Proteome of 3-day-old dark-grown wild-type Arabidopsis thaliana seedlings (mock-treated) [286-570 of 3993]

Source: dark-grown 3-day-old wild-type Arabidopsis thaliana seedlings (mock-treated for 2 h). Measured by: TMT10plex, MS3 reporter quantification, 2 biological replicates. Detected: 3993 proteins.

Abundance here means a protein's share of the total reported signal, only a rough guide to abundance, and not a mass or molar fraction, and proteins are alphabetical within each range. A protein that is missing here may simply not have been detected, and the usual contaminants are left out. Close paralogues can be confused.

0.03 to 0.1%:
- ABCB4 ABC transporter B family member 4
- ABCF1 ABC transporter F family member 1
- ABCF3 ABC transporter F family member 3
- ABCF4 ABC transporter F family member 4
- ABCG35 ABC transporter G family member 35
- ACBP4 Acyl-CoA-binding domain-containing protein 4
- ACC1 Acetyl-CoA carboxylase 1
- ACO2 Aconitate hydratase 2, mitochondrial
- ACP2 Acyl carrier protein 2, chloroplastic
- ACX2 Acyl-coenzyme A oxidase 2, peroxisomal
- ADH1 Alcohol dehydrogenase class-P
- ADH2 Alcohol dehydrogenase class-3
- AGD7 ADP-ribosylation factor GTPase-activating protein AGD7
- AHB1 Anaerobic nitrite reductase AHB1
- AHB2 Anaerobic nitrite reductase AHB2
- AIM1 Peroxisomal fatty acid beta-oxidation multifunctional protein AIM1
- ALDH7B4 Aldehyde dehydrogenase family 7 member B4
- APA3 Aspartic proteinase A3
- APS1/APS3 ATP sulfurylase 1, chloroplastic
- APX3 L-ascorbate peroxidase 3
- APXS L-ascorbate peroxidase S, chloroplastic/mitochondrial
- AT1G01800 NAD(P)-binding Rossmann-fold superfamily protein
- At1g07660 Histone H4
- At1g16350 Inosine-5'-monophosphate dehydrogenase 2
- At1g20970 FUNCTIONS IN: molecular_function unknown
- At1g24360 3-oxoacyl-[acyl-carrier-protein] reductase, chloroplastic
- At1g26550 FKBP-like peptidyl-prolyl cis-trans isomerase family protein
- At1g26850 Probable methyltransferase PMT2
- AT1G29350 Kinase-related protein of unknown function (DUF1296)
- At1g56580 Protein of unknown function, DUF538
- AT1G65090 unknown protein
- AT1G70490.3 Ras-related small GTP-binding family protein
- At1g76010 Alba DNA/RNA-binding protein
- At1g77330 1-aminocyclopropane-1-carboxylate oxidase 5
- At1g78850 EP1-like glycoprotein 3
- At2g14880 SWIB/MDM2 domain superfamily protein
- At2g20360 NADH dehydrogenase [ubiquinone] 1 alpha subcomplex subunit 9, mitochondrial
- At2g21160 Translocon-associated protein subunit alpha
- At2g21870 Probable ATP synthase 24 kDa subunit, mitochondrial
- At2g23090 Uncharacterized protein At2g23090
- At2g25970 KH domain-containing protein
- At2g28790 Pathogenesis-related thaumatin superfamily protein
- AT2G30200.1 catalytics
- At2g31390 Probable fructokinase-1
- At2g33590 NAD(P)-binding Rossmann-fold superfamily protein
- AT2G34250 SecY protein transport family protein
- At2g40290 Eukaryotic translation initiation factor 2 subunit alpha homolog
- AT3G08030 Protein of unknown function, DUF642
- AT3G11400 eukaryotic translation initiation factor 3G1
- At3g47520 Malate dehydrogenase, chloroplastic
- At3g55410 2-oxoglutarate dehydrogenase, E1 component
- At3g62120 Proline--tRNA ligase, cytoplasmic
- At3g62530 ARM repeat superfamily protein
- At4g23680 Polyketide cyclase/dehydrase and lipid transport superfamily protein
- At4g24830 Argininosuccinate synthase, chloroplastic
- At4g31480 Coatomer subunit beta-1
- At4g32390 Probable sugar phosphate/phosphate translocator At4g32390
- AT4G36195 Serine carboxypeptidase S28 family protein
- At4g36700 Vicilin-like seed storage protein At4g36700
- At5g02240 Uncharacterized protein At5g02240
- At5g07030 Eukaryotic aspartyl protease family protein
- At5g08530 NADH dehydrogenase [ubiquinone] flavoprotein 1, mitochondrial
- At5g11420 BIIDXI-like protein At5g11420
- At5g11560 catalytics
- At5g14450 GDSL esterase/lipase At5g14450
- At5g16590 Probable inactive receptor kinase At5g16590
- At5g16730 WEB family protein At5g16730, chloroplastic
- At5g27470 Serine--tRNA ligase, cytoplasmic
- At5g55070 Dihydrolipoyllysine-residue succinyltransferase component of 2-oxoglutarate dehydrogenase complex 1, mitochondrial
- ATJ3 Chaperone protein dnaJ 3
- atpB ATP synthase subunit beta, chloroplastic
- ATPC ATP synthase subunit gamma, mitochondrial
- BAS1 2-Cys peroxiredoxin BAS1, chloroplastic
- BCA4 Beta carbonic anhydrase 4
- BCCP1 Biotin carboxyl carrier protein of acetyl-CoA carboxylase 1, chloroplastic
- BFRUCT3 Acid beta-fructofuranosidase 3, vacuolar
- BGAL10 Beta-galactosidase 10
- BGLU23 Beta-glucosidase 23
- BIG5 Brefeldin A-inhibited guanine nucleotide-exchange protein 5
- BXL1 Beta-D-xylosidase 1
- BXL4 Beta-D-xylosidase 4
- BXL7 Probable beta-D-xylosidase 7
- CAD9 Probable cinnamyl alcohol dehydrogenase 9
- CATHB3 Cathepsin B-like protease 3
- CBSX3 CBS domain-containing protein CBSX3, mitochondrial
- CCOAOMT1 Caffeoyl-CoA O-methyltransferase 1
- CCT5 T-complex protein 1 subunit epsilon
- CCT6B T-complex protein 1 subunit zeta 2
- ChlADR1 NADPH-dependent aldehyde reductase 1, chloroplastic
- CHLI1 Magnesium-chelatase subunit ChlI-1, chloroplastic
- CLC2 Clathrin light chain 2
- CML13 Probable calcium-binding protein CML13
- CP29B RNA-binding protein CP29B, chloroplastic
- CP31A 31 kDa ribonucleoprotein, chloroplastic
- CPN20 20 kDa chaperonin, chloroplastic
- CRT2 Calreticulin-2
- CSY4 Citrate synthase 4, mitochondrial
- CYOP Probable cytosolic oligopeptidase A
- CYP19-1 Peptidyl-prolyl cis-trans isomerase CYP19-1
- CYP20-3 Peptidyl-prolyl cis-trans isomerase CYP20-3, chloroplastic
- CYSC1 Bifunctional L-3-cyanoalanine synthase/cysteine synthase C1, mitochondrial
- CYTC-1 Cytochrome c-1
- DEK3 DEK domain-containing chromatin-associated protein 3
- DHAD Dihydroxy-acid dehydratase, chloroplastic
- DJ1A Protein DJ-1 homolog A
- DRP2B Dynamin-2B
- ECHIA Probable enoyl-CoA hydratase 1, peroxisomal
- EM1 Em-like protein GEA1
- EMB1467 NADH dehydrogenase [ubiquinone] iron-sulfur protein 1, mitochondrial
- EMB3003 Dihydrolipoyllysine-residue acetyltransferase component 5 of pyruvate dehydrogenase complex, chloroplastic
- ERD14 Dehydrin ERD14
- FAX3 Protein FATTY ACID EXPORT 3, chloroplastic
- FBA2 Fructose-bisphosphate aldolase 2, chloroplastic
- FBA6 Fructose-bisphosphate aldolase 6, cytosolic
- FDH1 Formate dehydrogenase, chloroplastic/mitochondrial
- FKBP62 Peptidyl-prolyl cis-trans isomerase FKBP62
- FOLD2 Bifunctional protein FolD 2
- G6PD2/G6PD3 Glucose-6-phosphate 1-dehydrogenase 2, chloroplastic
- GAPCP1 Glyceraldehyde-3-phosphate dehydrogenase GAPCP1, chloroplastic
- GASA4 Gibberellin-regulated protein 4
- GDI1 Guanosine nucleotide diphosphate dissociation inhibitor 1
- GLDP2 Glycine dehydrogenase (decarboxylating) 2, mitochondrial
- GLO2/GLO1 Glycolate oxidase 2
- GLU2 Ferredoxin-dependent glutamate synthase 2, chloroplastic
- GLX1 Lactoylglutathione lyase GLX1
- GRF5 14-3-3-like protein GF14 upsilon
- GRF6 14-3-3-like protein G-BOX factor 14 lambda
- GRF7 14-3-3-like protein GF14 nu
- GRF9 14-3-3-like protein GF14 mu
- GSH1 Glutamate--cysteine ligase, chloroplastic
- GSTF8 Glutathione S-transferase F8, chloroplastic
- GSTU19 Glutathione S-transferase U19
- GSTU20 Glutathione S-transferase U20
- HDT1 Histone deacetylase HDT1
- HEMB1 Delta-aminolevulinic acid dehydratase 1, chloroplastic
- HEMC Porphobilinogen deaminase, chloroplastic
- HISN4 Imidazole glycerol phosphate synthase hisHF, chloroplastic
- HOP2 Hsp70-Hsp90 organizing protein 2
- HSP70-14 Heat shock 70 kDa protein 14
- HSP90-3 Heat shock protein 90-3
- HSP90-5 Heat shock protein 90-5, chloroplastic
- IBI1 Aspartate--tRNA ligase 2, cytoplasmic
- IGPS Indole-3-glycerol phosphate synthase, chloroplastic
- IIL1 3-isopropylmalate dehydratase large subunit, chloroplastic
- IMPA2 Importin subunit alpha-2
- IPMS1/IPMS2 2-isopropylmalate synthase 1, chloroplastic
- IPP1 Isopentenyl-diphosphate Delta-isomerase I, chloroplastic
- JAL36 Jacalin-related lectin 36
- KAB1 Probable voltage-gated potassium channel subunit beta
- KAS1 3-oxoacyl-[acyl-carrier-protein] synthase I, chloroplastic
- LA1 La protein 1
- LAP1 Leucine aminopeptidase 1
- LEA Probable dehydrin LEA
- LOX1 Linoleate 9S-lipoxygenase 1
- LPD1 Dihydrolipoyl dehydrogenase 1, mitochondrial
- MBF1B Multiprotein-bridging factor 1b
- MDAR1 Monodehydroascorbate reductase 1, peroxisomal
- MDAR2 Monodehydroascorbate reductase 2
- MLP28 MLP-like protein 28
- MOD1 Enoyl-[acyl-carrier-protein] reductase [NADH], chloroplastic
- MS2 5-methyltetrahydropteroyltriglutamate--homocysteine methyltransferase 2
- MSD1 Superoxide dismutase [Mn] 1, mitochondrial
- MSD2 Superoxide dismutase [Mn] 2, mitochondrial
- MTHFR1 Methylenetetrahydrofolate reductase (NADH) 1
- NAA15 N-terminal acetyltransferase A complex auxiliary subunit NAA15
- NADP-ME1 NADP-dependent malic enzyme 1
- NDPK3 Nucleoside diphosphate kinase III, chloroplastic/mitochondrial
- NIFS1 Cysteine desulfurase, mitochondrial
- NRS/ER Bifunctional dTDP-4-dehydrorhamnose 3,5-epimerase/dTDP-4-dehydrorhamnose reductase
- NSP5 Thiohydroximate-O-sulfate sulfur/sulfate-lyase (nitrile-forming) NSP5
- OASA1 Cysteine synthase 1
- OST48 Dolichyl-diphosphooligosaccharide--protein glycosyltransferase 48 kDa subunit
- OXP1 5-oxoprolinase 1
- PAB4 Polyadenylate-binding protein 4
- PAB8 Polyadenylate-binding protein 8
- PAC1 Proteasome subunit alpha type-4-A
- PAD1 Proteasome subunit alpha type-7-A
- PAE2 Proteasome subunit alpha type-5-B
- PAG1 Proteasome subunit alpha type-3
- PARP3 Protein ADP-ribosyltransferase PARP3
- PBA1 Proteasome subunit beta type-6
- PBE1 Proteasome subunit beta type-5-A
- PDH-E1 ALPHA Pyruvate dehydrogenase E1 component subunit alpha-3, chloroplastic
- PDIL1-3 Protein disulfide isomerase-like 1-3
- PER1 1-Cys peroxiredoxin PER1
- PER69 Peroxidase 69
- PETs Polyprotein of EF-Ts, chloroplastic
- PGD2 6-phosphogluconate dehydrogenase, decarboxylating 2
- PGD3 6-phosphogluconate dehydrogenase, decarboxylating 3, chloroplastic
- PGI1 Glucose-6-phosphate isomerase 1, chloroplastic
- PGIC Glucose-6-phosphate isomerase, cytosolic
- PGM2 Probable 2,3-bisphosphoglycerate-independent phosphoglycerate mutase 2
- PHYA Phytochrome A
- PIN1 Peptidyl-prolyl cis-trans isomerase Pin1
- PKP2 Plastidial pyruvate kinase 2
- PORA Protochlorophyllide reductase A, chloroplastic
- PPI1 Proton pump-interactor 1
- PREP1 Presequence protease 1, chloroplastic/mitochondrial
- PRF2 Profilin-2
- PRXQ Peroxiredoxin Q, chloroplastic
- PSL4 Glucosidase 2 subunit beta
- PSL5 Probable glucan 1,3-alpha-glucosidase
- PSRP2 Small ribosomal subunit protein cS22
- PXG1 Peroxygenase 1
- PYD1 Dihydropyrimidine dehydrogenase (NADP(+)), chloroplastic
- RAB18 Dehydrin Rab18
- RABA2A Ras-related protein RABA2a
- RABD2B Ras-related protein RABD2b
- RABE1C Ras-related protein RABE1c
- RACK1B Small ribosomal subunit protein RACK1y
- RAN1/RAN3/RAN2 GTP-binding nuclear protein Ran-1
- RBG8 Glycine-rich RNA-binding protein 8
- RD21A Cysteine proteinase RD21A
- RH38 DEAD-box ATP-dependent RNA helicase 38
- RHD3 Protein ROOT HAIR DEFECTIVE 3
- RPL10AC Large ribosomal subunit protein uL1x
- RPL12C/RPL12A Large ribosomal subunit protein bL12cx
- RPL15B/RPL15A Large ribosomal subunit protein eL15y
- RPL19A Large ribosomal subunit protein eL19x
- RPL23A Large ribosomal subunit protein uL14x/uL14z/uL14y
- RPL24B Large ribosomal subunit protein eL24y
- RPL26A Large ribosomal subunit protein uL24z
- RPL27B Large ribosomal subunit protein eL27y
- RPL28A Large ribosomal subunit protein eL28z
- RPL29A/RPL29B Large ribosomal subunit protein eL29z
- RPL31B/RPL31A Large ribosomal subunit protein eL31y
- RPL36AA Large ribosomal subunit protein eL42z/eL42y
- RPL36C Large ribosomal subunit protein eL36x
- RPL6B/RPL6C Large ribosomal subunit protein eL6y
- RPL7C Large ribosomal subunit protein uL30x
- RPL9B Large ribosomal subunit protein uL6z/uL6y
- RPN10 26S proteasome non-ATPase regulatory subunit 4 homolog
- RPN11 26S proteasome non-ATPase regulatory subunit 14 homolog
- RPN1A 26S proteasome non-ATPase regulatory subunit 2 homolog A
- RPN2A 26S proteasome non-ATPase regulatory subunit 1 homolog A
- RPP0B Large ribosomal subunit protein uL10y
- RPP2B Large ribosomal subunit protein P2y
- RPP3B Large ribosomal subunit protein P3y
- RPS10A Small ribosomal subunit protein eS10z
- RPS10C Small ribosomal subunit protein eS10x
- RPS12C Small ribosomal subunit protein eS12y
- RPS15A Small ribosomal subunit protein uS19u
- RPS16C/RPS16A Small ribosomal subunit protein uS9x
- RPS17B/RPS17D/RPS17A/… Small ribosomal subunit protein eS17y
- RPS18A Small ribosomal subunit protein uS13z/uS13y/uS13x
- RPS19C Small ribosomal subunit protein eS19x
- RPS25E Small ribosomal subunit protein eS25w
- rps5 Small ribosomal subunit protein uS5c
- RPS7B Small ribosomal subunit protein eS7y
- RPT1A 26S proteasome regulatory subunit 7 homolog A
- RPT2A 26S proteasome regulatory subunit 4 homolog A
- SAL1 3'(2'),5'-bisphosphate nucleotidase 1
- SAM1 S-adenosylmethionine synthase 1
- SAR1B Small COPII coat GTPase SAR1B
- SDH1-1 Succinate dehydrogenase [ubiquinone] flavoprotein subunit 1, mitochondrial
- SEC13B Protein transport protein SEC13 homolog B
- SGT1B Protein SGT1 homolog B
- SHM4 Serine hydroxymethyltransferase 4
- SIR Assimilatory sulfite reductase (ferredoxin), chloroplastic
- SPS1 Sucrose-phosphate synthase 1
- SR34A Serine/arginine-rich splicing factor SR34A
- SYNC1 Asparagine--tRNA ligase, cytoplasmic 1
- TCTP1 Translationally-controlled tumor protein 1
- THFS Formate--tetrahydrofolate ligase
- THRRS Threonine--tRNA ligase, mitochondrial 1
- TIC110 Protein TIC110, chloroplastic
- TIF3C1 Eukaryotic translation initiation factor 3 subunit C
- TIG Trigger factor-like protein TIG, Chloroplastic
- TMN2 Transmembrane 9 superfamily member 2
- TOC159 Translocase of chloroplast 159, chloroplastic
- TSB1 Tryptophan synthase beta chain 1, chloroplastic
- TUBB4 Tubulin beta-4 chain
- UBA1 Ubiquitin-activating enzyme E1 1
- UBP14 Ubiquitin carboxyl-terminal hydrolase 14
- UGE1 Bifunctional UDP-glucose 4-epimerase and UDP-xylose 4-epimerase 1
- UGP1 UTP--glucose-1-phosphate uridylyltransferase 1
- UGT85A2 UDP-glycosyltransferase 85A2
- UP3 Stress-response A/B barrel domain-containing protein UP3
- VAMP722/VAMP721 Vesicle-associated membrane protein 722
- VEP1 3-oxo-Delta(4,5)-steroid 5-beta-reductase
- VHA-D V-type proton ATPase subunit D
- VLN3 Villin-3
- VLN4 Villin-4
- WDL4 Protein WVD2-like 4
- XYLA Xylose isomerase